## CG32281 (tRNA (guanine(37)-N(1))-methyltransferase), Drosophila melanogaster [Q8IRE4]

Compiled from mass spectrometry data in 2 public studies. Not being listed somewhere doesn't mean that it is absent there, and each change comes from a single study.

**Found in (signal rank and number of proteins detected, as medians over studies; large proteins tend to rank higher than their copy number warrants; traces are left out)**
• S2R+ cells — rank 1400 of 4200 (1 study)
• larva — rank 3000 of 5000 (1 study)
• prepupa — rank 3900 of 6900 (1 study)